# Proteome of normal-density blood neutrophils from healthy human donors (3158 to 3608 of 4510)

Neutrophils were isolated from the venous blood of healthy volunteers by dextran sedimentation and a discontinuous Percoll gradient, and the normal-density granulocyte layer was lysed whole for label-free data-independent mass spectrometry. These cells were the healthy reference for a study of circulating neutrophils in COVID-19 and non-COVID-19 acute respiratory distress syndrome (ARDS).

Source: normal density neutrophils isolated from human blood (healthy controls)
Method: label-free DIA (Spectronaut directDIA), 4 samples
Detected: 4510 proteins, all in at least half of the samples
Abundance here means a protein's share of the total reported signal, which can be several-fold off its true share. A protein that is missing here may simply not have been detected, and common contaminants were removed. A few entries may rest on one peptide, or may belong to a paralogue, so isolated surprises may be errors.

DNAJC1	1.6 ppm
CHD1	1.6 ppm
CENPB	1.6 ppm
TGOLN2	1.6 ppm
TIMM13	1.6 ppm
TERF2IP	1.6 ppm
MORC3	1.6 ppm
CYB561D2	1.6 ppm
NAT1	1.6 ppm
CDC73	1.6 ppm
HBS1L	1.6 ppm
ATG5	1.6 ppm
LACTB2	1.6 ppm
IL18R1	1.6 ppm
PFKP	1.6 ppm
WDR11	1.6 ppm
MAGI1	1.6 ppm
NUP43	1.6 ppm
ATE1	1.6 ppm
ARID1A	1.6 ppm
CFD	1.6 ppm
MSH2	1.6 ppm
FBP2	1.6 ppm
COX7A2L	1.6 ppm
PIK3CB	1.6 ppm
C3AR1	1.6 ppm
CC2D1B	1.6 ppm
KGD4	1.6 ppm
NCK2	1.6 ppm
SDCBP2	1.6 ppm
SERINC1	1.6 ppm
PABPC4	1.6 ppm
SLC67A1	1.6 ppm
MCM5	1.6 ppm
SLC8B1	1.6 ppm
WLS	1.6 ppm
COMMD7	1.6 ppm
AHCTF1	1.5 ppm
AASDHPPT	1.5 ppm
WWP2	1.5 ppm
REPS1	1.5 ppm
CD33	1.5 ppm
TMEM14C	1.5 ppm
AAAS	1.5 ppm
BCL2L15	1.5 ppm
MARK3	1.5 ppm
MAPK9	1.5 ppm
MKI67	1.5 ppm
BLOC1S5	1.5 ppm
PAF1	1.5 ppm
CHERP	1.5 ppm
ARFGAP3	1.5 ppm
TREM1	1.5 ppm
AFP	1.5 ppm, detected in 3 of 4
BLOC1S4	1.5 ppm
NELFCD	1.5 ppm
CMIP	1.5 ppm
LYPLAL1	1.5 ppm
CDKN1B	1.5 ppm
ARFGAP1	1.5 ppm
EIPR1	1.5 ppm
THOC6	1.5 ppm
DIS3	1.5 ppm
RETREG2	1.5 ppm
ABHD12	1.5 ppm
DHRS1	1.5 ppm
ZDHHC18	1.5 ppm
JAGN1	1.5 ppm
AAMDC	1.5 ppm
NDUFS7	1.5 ppm
LMTK2	1.5 ppm
PPBP	1.5 ppm
SEC61G	1.5 ppm
ITIH2	1.5 ppm
CISD1	1.5 ppm
G3BP2	1.5 ppm
SEC23B	1.5 ppm
SNTB1	1.4 ppm
RBM12B	1.4 ppm
KCNJ15	1.4 ppm
RPL39/RPL39P5	1.4 ppm
HELZ2	1.4 ppm
LAPTM5	1.4 ppm, detected in 3 of 4
PTGES2	1.4 ppm
ATP2C1	1.4 ppm
PLGRKT	1.4 ppm
YLPM1	1.4 ppm
ENY2	1.4 ppm
DBR1	1.4 ppm
NDEL1	1.4 ppm
ZC3H11A	1.4 ppm
CARD19	1.4 ppm
SEC24A	1.4 ppm
TRIM22	1.4 ppm
EMP3	1.4 ppm
CDC40	1.4 ppm
PELP1	1.4 ppm
YOD1	1.4 ppm
MPC2	1.4 ppm
RABGGTA	1.4 ppm
COMMD8	1.4 ppm
TMEM245	1.4 ppm
TNPO2	1.4 ppm
CLEC4A	1.4 ppm
LRRK1	1.4 ppm
DNAJB6	1.4 ppm
PPME1	1.4 ppm
RNF149	1.4 ppm
RFC2	1.4 ppm
HSPB1	1.4 ppm
UPF2	1.4 ppm
RETREG3	1.4 ppm
ERG28	1.4 ppm
TRNT1	1.4 ppm
GSK3B	1.4 ppm
ASPSCR1	1.3 ppm
STX12	1.3 ppm
TNFRSF1B	1.3 ppm
AIG1	1.3 ppm
SLC49A4	1.3 ppm
PLS1	1.3 ppm
UNC119	1.3 ppm
ATXN2L	1.3 ppm
NDUFV3	1.3 ppm
SRGAP2	1.3 ppm
RXRA	1.3 ppm
C1GALT1C1	1.3 ppm
TFCP2	1.3 ppm
TANK	1.3 ppm
DCAF7	1.3 ppm
THEM6	1.3 ppm
DMXL2	1.3 ppm
RBMXL1	1.3 ppm
IL1RAP	1.3 ppm
RANBP9	1.3 ppm
PCDHB6	1.3 ppm
XPO4	1.3 ppm
CLASP2	1.3 ppm
PPP1R8	1.3 ppm
CDC42SE1	1.3 ppm
CNTRL	1.3 ppm
POF1B	1.3 ppm
DAP	1.3 ppm
POLR2G	1.3 ppm
PDE6D	1.3 ppm
CFAP20	1.3 ppm
DIDO1	1.3 ppm
HDAC4	1.3 ppm
MTMR9	1.3 ppm
MFN2	1.3 ppm
SCRN2	1.3 ppm
NDUFB3	1.3 ppm
CIRBP	1.3 ppm
OXER1	1.3 ppm
MACF1	1.3 ppm
TGFBI	1.3 ppm
NDUFA5	1.3 ppm
THAP11	1.3 ppm
TNFSF12/TNFSF13	1.3 ppm
UBR1	1.3 ppm
EXOSC4	1.3 ppm
FCHO1	1.3 ppm
MIX23	1.2 ppm
TUT7	1.2 ppm
SLC4A1AP	1.2 ppm
ATP6V1B1	1.2 ppm
SLC36A1	1.2 ppm
CHRAC1	1.2 ppm
MFF	1.2 ppm
CBR3	1.2 ppm
SMC2	1.2 ppm
GNG5	1.2 ppm
HPF1	1.2 ppm
NDE1	1.2 ppm, detected in 3 of 4
POLR2H	1.2 ppm
CCM2	1.2 ppm
POLR2E	1.2 ppm
PANK2	1.2 ppm
EXOSC6	1.2 ppm
FXR1	1.2 ppm
WASHC2A	1.2 ppm
MDP1	1.2 ppm
BACH1	1.2 ppm
CLN6	1.2 ppm
MVB12B	1.2 ppm
UQCR11	1.2 ppm
PLEKHF2	1.2 ppm
PRR14	1.2 ppm
DCTN5	1.2 ppm
SCFD2	1.2 ppm
DR1	1.2 ppm
CA1	1.2 ppm, detected in 3 of 4
DENND2D	1.2 ppm
KIF13B	1.2 ppm
PLOD1	1.2 ppm
NUDT1	1.2 ppm
COPS7A	1.2 ppm
ZWILCH	1.2 ppm
EIF2B3	1.2 ppm
MGMT	1.2 ppm
ITGA2B	1.2 ppm
MSRB3	1.2 ppm
MACROH2A2	1.2 ppm
NR3C1	1.2 ppm
A2M	1.2 ppm, detected in 3 of 4
RDH14	1.2 ppm
SBDS	1.2 ppm
MEGF9	1.2 ppm, detected in 3 of 4
NRIP1	1.2 ppm, detected in 3 of 4
CCDC124	1.2 ppm
DGUOK	1.1 ppm
CLCC1	1.1 ppm
SMPD4	1.1 ppm
ITPA	1.1 ppm
ITGA6	1.1 ppm
BCL10	1.1 ppm
CPSF2	1.1 ppm
STAT5A	1.1 ppm
CANT1	1.1 ppm
IGHG3	1.1 ppm, detected in 3 of 4
HIP1R	1.1 ppm
PHYKPL	1.1 ppm
SLC31A1	1.1 ppm
CNOT3	1.1 ppm
RILPL2	1.1 ppm
CUTA	1.1 ppm
RNF126	1.1 ppm
AQR	1.1 ppm
PRUNE1	1.1 ppm
DYRK1A	1.1 ppm
CRNKL1	1.1 ppm
TAPT1	1.1 ppm
BCAP29	1.1 ppm
BZW2	1.1 ppm
UBE2B	1.1 ppm
APOOL	1.1 ppm
ALG1	1.1 ppm
SHFL	1.1 ppm
SBF1	1.1 ppm
HAT1	1.1 ppm
RNF40	1.1 ppm
TIMM44	1.1 ppm
SUMF2	1.1 ppm
IPO4	1.1 ppm
KDM2A	1.1 ppm
HIF1AN	1.1 ppm
MON1B	1.1 ppm
MAZ	1.1 ppm
TLCD4	1.1 ppm, detected in 2 of 4
MPPE1	1.1 ppm
FCGR1A	1.1 ppm
ATP9A	1.1 ppm
MYBPC2	1.1 ppm
EMC3	1.1 ppm
RRM1	1.1 ppm
MMS19	1.1 ppm
ADGRE1	1.1 ppm
NBN	1.1 ppm
NAA10	1.1 ppm
INTS4	1.1 ppm
TACC1	1.1 ppm
MCM3	1 ppm
CEP170	1 ppm
APOB	1 ppm
MCM2	1 ppm
TUBA8	1 ppm
CRYZ	1 ppm
RNF114	1 ppm
HINT2	1 ppm
TRAPPC13	1 ppm
XAB2	1 ppm
BTD	1 ppm
PPWD1	1 ppm
IFT27	1 ppm
PPP4R3A	1 ppm
DAPP1	1 ppm
PPP2R5D	1 ppm
TCEAL3	1 ppm
MED23	1 ppm
TMEM214	1 ppm
EP400	1 ppm
KYAT3	1 ppm
PMVK	1 ppm
SUCNR1	1 ppm
DHX36	1 ppm
SDF2	1 ppm
STAG1	1 ppm
MFAP1	1 ppm
CCT6B	0.99 ppm
NCBP2	0.99 ppm
SLC4A2	0.99 ppm
GIT1	0.99 ppm
CARD6	0.99 ppm
JPT2	0.99 ppm
WAC	0.99 ppm
NIPSNAP1	0.99 ppm
ALG10/ALG10B	0.98 ppm
RBMS1	0.98 ppm
USP8	0.98 ppm
TNNC2	0.98 ppm
GATAD2B	0.97 ppm
RSL1D1	0.97 ppm
CKLF	0.97 ppm, detected in 3 of 4
TRAPPC14	0.97 ppm
MAP3K3	0.97 ppm
RB1	0.97 ppm
NDUFA2	0.96 ppm
IL1R2	0.96 ppm
MCM4	0.96 ppm
GTF2F1	0.96 ppm
TRAF2	0.95 ppm
MCM6	0.95 ppm
EIF1AY	0.95 ppm, detected in 2 of 4
INTS6	0.95 ppm
TEX2	0.95 ppm
BLOC1S3	0.95 ppm
ABCE1	0.94 ppm
SDR39U1	0.94 ppm
ATL2	0.94 ppm
PTRHD1	0.94 ppm
FAS	0.94 ppm
TPST2	0.94 ppm
KDM3B	0.93 ppm
LRMDA	0.93 ppm
AKT2	0.93 ppm
PDK1	0.93 ppm
TRAPPC2/TRAPPC2B	0.92 ppm
IFT25	0.92 ppm
C2CD5	0.92 ppm
PTPN18	0.92 ppm
INTS5	0.92 ppm
MTMR1	0.92 ppm
IGKV3-15	0.91 ppm
TRIM33	0.91 ppm
KCMF1	0.91 ppm
ZNF326	0.91 ppm
BTF3	0.91 ppm
SLC66A3	0.91 ppm
ZFP91	0.91 ppm
ARMH3	0.9 ppm
RPS27	0.9 ppm
TNFRSF1A	0.9 ppm
BAG5	0.89 ppm
TMPPE	0.89 ppm
ATP6V1F	0.89 ppm
C1RL	0.89 ppm
APCS	0.89 ppm
PPP1R14B	0.89 ppm
GTF2F2	0.88 ppm
CEBPD	0.88 ppm
LGALS9	0.88 ppm
TNIP2	0.87 ppm
COMMD5	0.87 ppm
SLAIN2	0.87 ppm
NAA50	0.87 ppm
ARMC10	0.86 ppm
OASL	0.86 ppm
BCL7A/BCL7C/BCL7B	0.86 ppm
INPPL1	0.86 ppm
HTATSF1	0.86 ppm
GOLGA3	0.85 ppm
SSR3	0.85 ppm
LSM12	0.85 ppm
IGKV4-1	0.85 ppm
GALNT7	0.85 ppm
USF2	0.85 ppm
LSS	0.85 ppm
DPY19L3	0.84 ppm
ARL6IP1	0.84 ppm
RAB3A	0.84 ppm
NFYA	0.84 ppm
LSM5	0.84 ppm
MAGOH	0.84 ppm
WDR81	0.84 ppm
TTC38	0.84 ppm
CMTR1	0.84 ppm
ASNS	0.83 ppm
ALG11	0.83 ppm
EPDR1	0.83 ppm
DPAGT1	0.83 ppm
CD163	0.83 ppm
TSPAN2	0.83 ppm, detected in 3 of 4
RFC4	0.83 ppm
F13A1	0.83 ppm
TSFM	0.82 ppm
ELOF1	0.82 ppm
VMA12	0.82 ppm
GTF2B	0.82 ppm
ZBTB7B	0.81 ppm
ECE1	0.81 ppm
PPP6R2	0.81 ppm
VTN	0.81 ppm
SLC25A13	0.81 ppm
TMEM179B	0.81 ppm
MCCC1	0.81 ppm
PARP16	0.8 ppm
DHX38	0.8 ppm
TBCD	0.8 ppm
SLC9A1	0.8 ppm
PYGM	0.79 ppm
TDRD7	0.79 ppm
OAT	0.78 ppm
COQ8A	0.77 ppm, detected in 3 of 4
BLOC1S6	0.77 ppm
TBC1D8	0.77 ppm
VRK3	0.77 ppm
ZBP1	0.76 ppm
AKNA	0.76 ppm
RBM42	0.76 ppm
EED	0.76 ppm
RTF2	0.76 ppm
RNF7	0.76 ppm
TOMM40	0.75 ppm
UBE2G2	0.75 ppm
MSL3	0.75 ppm
WIPI2	0.75 ppm
BIRC6	0.74 ppm
PTMS	0.74 ppm
ITGAE	0.74 ppm
EMC2	0.74 ppm
RALBP1	0.74 ppm
C7orf25	0.74 ppm
USP32	0.73 ppm
ABAT	0.73 ppm
ZFAND2B	0.73 ppm
PEX14	0.73 ppm
MDC1	0.73 ppm
SSU72	0.73 ppm
SLC35F6	0.73 ppm
ZNF706	0.73 ppm
KIAA0040	0.73 ppm
TIGAR	0.73 ppm, detected in 3 of 4
VPS37A	0.73 ppm
C6orf120	0.72 ppm
SP3	0.72 ppm
ZC3H4	0.72 ppm
JMJD6	0.72 ppm
ABCD1	0.72 ppm
ATAD2B	0.71 ppm
MAST2	0.71 ppm
LANCL2	0.71 ppm
ADAM19	0.71 ppm
SCAMP4	0.71 ppm
C2orf76	0.71 ppm
POGZ	0.71 ppm
CTSL	0.71 ppm
EMC4	0.71 ppm
GAPT	0.71 ppm
APH1B	0.71 ppm, detected in 3 of 4
RBM26	0.7 ppm
AGPAT1	0.7 ppm